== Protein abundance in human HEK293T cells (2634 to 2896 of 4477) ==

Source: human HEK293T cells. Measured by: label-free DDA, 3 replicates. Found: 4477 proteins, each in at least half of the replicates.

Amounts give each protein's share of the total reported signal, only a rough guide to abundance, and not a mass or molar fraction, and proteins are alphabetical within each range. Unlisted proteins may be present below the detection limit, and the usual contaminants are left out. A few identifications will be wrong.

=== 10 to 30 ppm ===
AAGAB (Alpha- and gamma-adaptin-binding protein p34) [Q6PD74]; AASS (Alpha-aminoadipic semialdehyde synthase, mitochondrial) [Q9UDR5]; ABCB10 (ATP-binding cassette sub-family B member 10, mitochondrial) [Q9NRK6]; ACAA2 (3-ketoacyl-CoA thiolase, mitochondrial) [P42765]; ACP2 (Lysosomal acid phosphatase) [P11117]; ACTR10 (Actin-related protein 10) [Q9NZ32]; AGPAT1 (1-acyl-sn-glycerol-3-phosphate acyltransferase alpha) [Q99943]; AIDA (Axin interactor, dorsalization-associated protein) [Q96BJ3]; AKAP8L (A-kinase anchor protein 8-like) [Q9ULX6]; ALKBH3 (Alpha-ketoglutarate-dependent dioxygenase alkB homolog 3) [Q96Q83]; ALKBH5 (RNA demethylase ALKBH5) [Q6P6C2]; AP3S2 (AP-3 complex subunit sigma-2) [P59780].
APOBEC3C (DNA dC->dU-editing enzyme APOBEC-3C) [Q9NRW3]; APOO (MICOS complex subunit MIC26) [Q9BUR5]; ARFGAP1 (ADP-ribosylation factor GTPase-activating protein 1) [Q8N6T3]; ARFIP2 (Arfaptin-2) [P53365]; ARID3B (AT-rich interactive domain-containing protein 3B) [Q8IVW6]; ARIH1 (E3 ubiquitin-protein ligase ARIH1) [Q9Y4X5]; ASCC1 (Activating signal cointegrator 1 complex subunit 1) [Q8N9N2]; ASH2L (Set1/Ash2 histone methyltransferase complex subunit ASH2) [Q9UBL3]; ASRGL1 (Isoaspartyl peptidase/L-asparaginase) [Q7L266]; ATP6V1F (V-type proton ATPase subunit F) [Q16864]; ATP6V1G1 (V-type proton ATPase subunit G 1) [O75348]; BCAT1 (Branched-chain-amino-acid aminotransferase, cytosolic) [P54687].
BMI1 (Polycomb complex protein BMI-1) [P35226]; BPHL (Serine hydrolase BPHL) [Q86WA6]; BUD23 (18S rRNA (guanine-N(7))-methyltransferase) [O43709]; C11orf68 (UPF0696 protein C11orf68) [Q9H3H3]; CASP7 (Caspase-7) [P55210]; CCDC137 (Coiled-coil domain-containing protein 137) [Q6PK04]; CDH2 (Cadherin-2) [P19022]; CDK5RAP2 (CDK5 regulatory subunit-associated protein 2) [Q96SN8]; CHAMP1 (Chromosome alignment-maintaining phosphoprotein 1) [Q96JM3]; CHMP4A (Charged multivesicular body protein 4a) [Q9BY43]; CHUK (Inhibitor of nuclear factor kappa-B kinase subunit alpha) [O15111]; CIAO2B (Cytosolic iron-sulfur assembly component 2B) [Q9Y3D0].
CIT (Citron Rho-interacting kinase) [O14578]; CNOT2 (CCR4-NOT transcription complex subunit 2) [Q9NZN8]; COQ3 (Ubiquinone biosynthesis O-methyltransferase, mitochondrial) [Q9NZJ6]; CPD (Carboxypeptidase D) [O75976]; CTH (Cystathionine gamma-lyase) [P32929]; CTPS2 (CTP synthase 2) [Q9NRF8]; CTSC (Dipeptidyl peptidase 1) [P53634]; CWC22 (Pre-mRNA-splicing factor CWC22 homolog) [Q9HCG8]; DBR1 (Lariat debranching enzyme) [Q9UK59]; DCAF16 (DDB1- and CUL4-associated factor 16) [Q9NXF7]; DCUN1D1 (DCN1-like protein 1) [Q96GG9]; DESI1 (Desumoylating isopeptidase 1) [Q6ICB0].
DHX40 (Probable ATP-dependent RNA helicase DHX40) [Q8IX18]; DHX57 (Putative ATP-dependent RNA helicase DHX57) [Q6P158]; DIAPH3 (Protein diaphanous homolog 3) [Q9NSV4]; DNAJC17 (DnaJ homolog subfamily C member 17) [Q9NVM6]; DNAJC2 (DnaJ homolog subfamily C member 2) [Q99543]; DNAJC3 (DnaJ homolog subfamily C member 3) [Q13217]; DSP (Desmoplakin) [P15924]; EIF4EBP1 (Eukaryotic translation initiation factor 4E-binding protein 1) [Q13541]; EMC4 (ER membrane protein complex subunit 4) [Q5J8M3]; EMC6 (ER membrane protein complex subunit 6) [Q9BV81]; ERLIN1 (Erlin-1) [O75477]; EXOC3 (Exocyst complex component 3) [O60645].
FAM118B (Protein FAM118B) [Q9BPY3]; FBXL12 (F-box/LRR-repeat protein 12) [Q9NXK8]; FKBP7 (Peptidyl-prolyl cis-trans isomerase FKBP7) [Q9Y680]; FLYWCH2 (FLYWCH family member 2) [Q96CP2]; FTO (Alpha-ketoglutarate-dependent dioxygenase FTO) [Q9C0B1]; FUNDC2 (FUN14 domain-containing protein 2) [Q9BWH2]; FYTTD1 (UAP56-interacting factor) [Q96QD9]; GALE (UDP-glucose 4-epimerase) [Q14376]; GATC (Glutamyl-tRNA(Gln) amidotransferase subunit C, mitochondrial) [O43716]; GDPD1 (Lysophospholipase D GDPD1) [Q8N9F7]; GID8 (Glucose-induced degradation protein 8 homolog) [Q9NWU2]; GNA13 (Guanine nucleotide-binding protein subunit alpha-13) [Q14344].
GNE (Bifunctional UDP-N-acetylglucosamine 2-epimerase/N-acetylmannosamine kinase) [Q9Y223]; GNS (N-acetylglucosamine-6-sulfatase) [P15586]; GOLPH3 (Golgi phosphoprotein 3) [Q9H4A6]; GOSR1 (Golgi SNAP receptor complex member 1) [O95249]; GPAA1 (GPI-anchor transamidase component GPAA1) [O43292]; GPKOW (G-patch domain and KOW motifs-containing protein) [Q92917]; GPX1 (Glutathione peroxidase 1) [P07203]; GRK2 (Beta-adrenergic receptor kinase 1) [P25098]; GTF2H4 (General transcription factor IIH subunit 4) [Q92759]; GTF3C2 (General transcription factor 3C polypeptide 2) [Q8WUA4]; GTPBP10 (GTP-binding protein 10) [A4D1E9]; HAUS4 (HAUS augmin-like complex subunit 4) [Q9H6D7].
HDHD3 (Haloacid dehalogenase-like hydrolase domain-containing protein 3) [Q9BSH5]; HECTD1 (E3 ubiquitin-protein ligase HECTD1) [Q9ULT8]; HNRNPCL2 (Heterogeneous nuclear ribonucleoprotein C-like 2) [B2RXH8]; HNRNPLL (Heterogeneous nuclear ribonucleoprotein L-like) [Q8WVV9]; HPCAL1 (Hippocalcin-like protein 1) [P37235]; HSD17B7 (3-keto-steroid reductase/17-beta-hydroxysteroid dehydrogenase 7) [P56937]; HSPA13 (Heat shock 70 kDa protein 13) [P48723]; HSPA1L (Heat shock 70 kDa protein 1-like) [P34931]; INTS7 (Integrator complex subunit 7) [Q9NVH2]; IRAK1 (Interleukin-1 receptor-associated kinase 1) [P51617]; ITCH (E3 ubiquitin-protein ligase Itchy homolog) [Q96J02]; IVD (Isovaleryl-CoA dehydrogenase, mitochondrial) [P26440].
JAGN1 (Protein jagunal homolog 1) [Q8N5M9]; JMJD6 (Bifunctional arginine demethylase and lysyl-hydroxylase JMJD6) [Q6NYC1]; KCTD5 (BTB/POZ domain-containing protein KCTD5) [Q9NXV2]; KDM3B (Lysine-specific demethylase 3B) [Q7LBC6]; KEAP1 (Kelch-like ECH-associated protein 1) [Q14145]; KNOP1 (Lysine-rich nucleolar protein 1) [Q1ED39]; LAPTM4B (Lysosomal-associated transmembrane protein 4B) [Q86VI4]; LCLAT1 (Lysocardiolipin acyltransferase 1) [Q6UWP7]; LGALSL (Galectin-related protein) [Q3ZCW2]; LIG1 (DNA ligase 1) [P18858]; LRWD1 (Leucine-rich repeat and WD repeat-containing protein 1) [Q9UFC0]; LUC7L (Putative RNA-binding protein Luc7-like 1) [Q9NQ29].
LYRM7 (Complex III assembly factor LYRM7) [Q5U5X0]; LZIC (Protein LZIC) [Q8WZA0]; MAD1L1 (Mitotic spindle assembly checkpoint protein MAD1) [Q9Y6D9]; MAK16 (Protein MAK16 homolog) [Q9BXY0]; MAP2K3 (Dual specificity mitogen-activated protein kinase kinase 3) [P46734]; MED17 (Mediator of RNA polymerase II transcription subunit 17) [Q9NVC6]; MED23 (Mediator of RNA polymerase II transcription subunit 23) [Q9ULK4]; MED30 (Mediator of RNA polymerase II transcription subunit 30) [Q96HR3]; METTL5 (rRNA N(6)-adenosine-methyltransferase METTL5) [Q9NRN9]; MIS18A (Protein Mis18-alpha) [Q9NYP9]; MMGT1 (ER membrane protein complex subunit 5) [Q8N4V1]; MOCS2 (Molybdopterin synthase catalytic subunit) [O96007].
MPV17L2 (Mpv17-like protein 2) [Q567V2]; MRFAP1 (MORF4 family-associated protein 1) [Q9Y605]; MRPL14 (Large ribosomal subunit protein uL14m) [Q6P1L8]; MRPL35 (Large ribosomal subunit protein bL35m) [Q9NZE8]; MRPL50 (Large ribosomal subunit protein mL50) [Q8N5N7]; MRPS11 (Small ribosomal subunit protein uS11m) [P82912]; MRPS14 (Small ribosomal subunit protein uS14m) [O60783]; MRPS18A (Large ribosomal subunit protein mL66) [Q9NVS2]; MRPS24 (Small ribosomal subunit protein uS3m) [Q96EL2]; MRPS30 (Large ribosomal subunit protein mL65) [Q9NP92]; MSH3 (DNA mismatch repair protein Msh3) [P20585]; MTG1 (Mitochondrial ribosome-associated GTPase 1) [Q9BT17].
MYO1C (Unconventional myosin-Ic) [O00159]; MZT2A (Mitotic-spindle organizing protein 2A) [Q6P582]; NCOA5 (Nuclear receptor coactivator 5) [Q9HCD5]; NDUFA2 (NADH dehydrogenase [ubiquinone] 1 alpha subcomplex subunit 2) [O43678]; NDUFB5 (NADH dehydrogenase [ubiquinone] 1 beta subcomplex subunit 5, mitochondrial) [O43674]; NDUFB6 (NADH dehydrogenase [ubiquinone] 1 beta subcomplex subunit 6) [O95139]; NDUFS4 (NADH dehydrogenase [ubiquinone] iron-sulfur protein 4, mitochondrial) [O43181]; NEDD8 (Ubiquitin-like protein NEDD8) [Q15843]; NKIRAS2 (NF-kappa-B inhibitor-interacting Ras-like protein 2) [Q9NYR9]; NME7 (Nucleoside diphosphate kinase homolog 7) [Q9Y5B8]; NMNAT1 (Nicotinamide/nicotinic acid mononucleotide adenylyltransferase 1) [Q9HAN9]; NTHL1 (Endonuclease III-like protein 1) [P78549].
NUB1 (NEDD8 ultimate buster 1) [Q9Y5A7]; NUDCD1 (NudC domain-containing protein 1) [Q96RS6]; NUDT15 (Nucleotide triphosphate diphosphatase NUDT15) [Q9NV35]; NUF2 (Kinetochore protein Nuf2) [Q9BZD4]; OMA1 (Metalloendopeptidase OMA1, mitochondrial) [Q96E52]; ORC4 (Origin recognition complex subunit 4) [O43929]; ORC5 (Origin recognition complex subunit 5) [O43913]; OSBPL8 (Oxysterol-binding protein-related protein 8) [Q9BZF1]; OVCA2 (Esterase OVCA2) [Q8WZ82]; OXCT1 (Succinyl-CoA:3-ketoacid coenzyme A transferase 1, mitochondrial) [P55809]; PARN (Poly(A)-specific ribonuclease PARN) [O95453]; PBK (Lymphokine-activated killer T-cell-originated protein kinase) [Q96KB5].
PDF (Peptide deformylase, mitochondrial) [Q9HBH1]; PDHX (Pyruvate dehydrogenase protein X component, mitochondrial) [O00330]; PEX19 (Peroxisomal biogenesis factor 19) [P40855]; PIK3R4 (Phosphoinositide 3-kinase regulatory subunit 4) [Q99570]; PKN1 (Serine/threonine-protein kinase N1) [Q16512]; PMF1 (Polyamine-modulated factor 1) [Q6P1K2]; POGLUT3 (Protein O-glucosyltransferase 3) [Q7Z4H8]; POLD3 (DNA polymerase delta subunit 3) [Q15054]; POLR2D (DNA-directed RNA polymerase II subunit RPB4) [O15514]; POLR2J (DNA-directed RNA polymerase II subunit RPB11-a) [P52435]; POLR3B (DNA-directed RNA polymerase III subunit RPC2) [Q9NW08]; POLRMT (DNA-directed RNA polymerase, mitochondrial) [O00411].
POP5 (Ribonuclease P/MRP protein subunit POP5) [Q969H6]; PPIC (Peptidyl-prolyl cis-trans isomerase C) [P45877]; PPM1B (Protein phosphatase 1B) [O75688]; PPP1R10 (Serine/threonine-protein phosphatase 1 regulatory subunit 10) [Q96QC0]; PPP2CA (Serine/threonine-protein phosphatase 2A catalytic subunit alpha isoform) [P67775]; PRP4K (Serine/threonine-protein kinase PRP4 homolog) [Q13523]; PSME3IP1 (PSME3-interacting protein) [Q9GZU8]; RAB5A (Ras-related protein Rab-5A) [P20339]; RABL6 (Rab-like protein 6) [Q3YEC7]; RADX (RPA-related protein RADX) [Q6NSI4]; RBM10 (RNA-binding protein 10) [P98175]; RCN2 (Reticulocalbin-2) [Q14257].
RDH13 (Retinol dehydrogenase 13) [Q8NBN7]; RDH14 (Retinol dehydrogenase 14) [Q9HBH5]; RDX (Radixin) [P35241]; RLIG1 (RNA ligase 1) [Q8N999]; RNF2 (E3 ubiquitin-protein ligase RING2) [Q99496]; RNMT (mRNA cap guanine-N(7) methyltransferase) [O43148]; RPP25 (Ribonuclease P protein subunit p25) [Q9BUL9]; RPTOR (Regulatory-associated protein of mTOR) [Q8N122]; RRAGC (Ras-related GTP-binding protein C) [Q9HB90]; RRP36 (Ribosomal RNA processing protein 36 homolog) [Q96EU6]; RTF2 (Replication termination factor 2) [Q9BY42]; RWDD4 (RWD domain-containing protein 4) [Q6NW29].
SAR1B (Small COPII coat GTPase SAR1B) [Q9Y6B6]; SCRN1 (Secernin-1) [Q12765]; SEC24A (Protein transport protein Sec24A) [O95486]; SFXN2 (Sideroflexin-2) [Q96NB2]; SGTB (Small glutamine-rich tetratricopeptide repeat-containing protein beta) [Q96EQ0]; SHOC2 (Leucine-rich repeat protein SHOC-2) [Q9UQ13]; SKP2 (S-phase kinase-associated protein 2) [Q13309]; SLC12A2 (Solute carrier family 12 member 2) [P55011]; SLC25A12 (Electrogenic aspartate/glutamate antiporter SLC25A12, mitochondrial) [O75746]; SLC4A1AP (Kanadaptin) [Q9BWU0]; SMARCB1 (SWI/SNF-related matrix-associated actin-dependent regulator of chromatin subfamily B member 1) [Q12824]; SMARCD2 (SWI/SNF-related matrix-associated actin-dependent regulator of chromatin subfamily D member 2) [Q92925].
SMC5 (Structural maintenance of chromosomes protein 5) [Q8IY18]; SNX17 (Sorting nexin-17) [Q15036]; SOAT1 (Sterol O-acyltransferase 1) [P35610]; SPAG7 (Sperm-associated antigen 7) [O75391]; SRR (Serine racemase) [Q9GZT4]; STK4 (Serine/threonine-protein kinase 4) [Q13043]; SUGP2 (SURP and G-patch domain-containing protein 2) [Q8IX01]; SURF2 (Surfeit locus protein 2) [Q15527]; SURF6 (Surfeit locus protein 6) [O75683]; TAF10 (Transcription initiation factor TFIID subunit 10) [Q12962]; TAF15 (TATA-binding protein-associated factor 2N) [Q92804]; TAF9 (Transcription initiation factor TFIID subunit 9) [Q16594].
TARBP1 (tRNA (guanosine(18)-2'-O)-methyltransferase TARBP1) [Q13395]; TATDN1 (Deoxyribonuclease TATDN1) [Q6P1N9]; TEFM (Transcription elongation factor, mitochondrial) [Q96QE5]; TERF2IP (Telomeric repeat-binding factor 2-interacting protein 1) [Q9NYB0]; TEX264 (Testis-expressed protein 264) [Q9Y6I9]; THOC5 (THO complex subunit 5) [Q13769]; THOC7 (THO complex subunit 7) [Q6I9Y2]; TIA1 (Cytotoxic granule associated RNA binding protein TIA1) [P31483]; TIMM17B (Mitochondrial import inner membrane translocase subunit Tim17-B) [O60830]; TIMM8B (Mitochondrial import inner membrane translocase subunit Tim8 B) [Q9Y5J9]; TKFC (Triokinase/FMN cyclase) [Q3LXA3]; TM9SF2 (Transmembrane 9 superfamily member 2) [Q99805].
TMEM177 (Transmembrane protein 177) [Q53S58]; TMEM59 (Transmembrane protein 59) [Q9BXS4]; TPP1 (Tripeptidyl-peptidase 1) [O14773]; TRIM25 (E3 ubiquitin/ISG15 ligase TRIM25) [Q14258]; TRIM33 (E3 ubiquitin-protein ligase TRIM33) [Q9UPN9]; TSG101 (Tumor susceptibility gene 101 protein) [Q99816]; TTF2 (Transcription termination factor 2) [Q9UNY4]; TUBAL3 (Tubulin alpha chain-like 3) [A6NHL2]; TUBB2B (Tubulin beta-2B chain) [Q9BVA1]; TXNL4A (Thioredoxin-like protein 4A) [P83876]; UBAP2 (Ubiquitin-associated protein 2) [Q5T6F2]; UBE2D1 (Ubiquitin-conjugating enzyme E2 D1) [P51668].
UBE2G1 (Ubiquitin-conjugating enzyme E2 G1) [P62253]; UBE2G2 (Ubiquitin-conjugating enzyme E2 G2) [P60604]; UBE2Z (Ubiquitin-conjugating enzyme E2 Z) [Q9H832]; UBQLN1 (Ubiquilin-1) [Q9UMX0]; UGDH (UDP-glucose 6-dehydrogenase) [O60701]; UQCC2 (Ubiquinol-cytochrome c reductase complex assembly factor 2) [Q9BRT2]; USP48 (Ubiquitin carboxyl-terminal hydrolase 48) [Q86UV5]; VMA21 (Vacuolar ATPase assembly integral membrane protein VMA21) [Q3ZAQ7]; VPS33B (Vacuolar protein sorting-associated protein 33B) [Q9H267]; WAPL (Wings apart-like protein homolog) [Q7Z5K2]; WDR70 (WD repeat-containing protein 70) [Q9NW82]; WTAP (Pre-mRNA-splicing regulator WTAP) [Q15007].
XIAP (E3 ubiquitin-protein ligase XIAP) [P98170]; XPNPEP3 (Xaa-Pro aminopeptidase 3) [Q9NQH7]; YES1 (Tyrosine-protein kinase Yes) [P07947]; YTHDC1 (YTH domain-containing protein 1) [Q96MU7]; ZBTB8OS (Protein archease) [Q8IWT0]; ZC3H14 (Zinc finger CCCH domain-containing protein 14) [Q6PJT7]; ZFPL1 (Zinc finger protein-like 1) [O95159]; ZMAT2 (Zinc finger matrin-type protein 2) [Q96NC0]; ZNG1B (Zinc-regulated GTPase metalloprotein activator 1B) [Q8IUF1]; ZNHIT6 (Box C/D snoRNA protein 1) [Q9NWK9]; ZWILCH (Protein zwilch homolog) [Q9H900].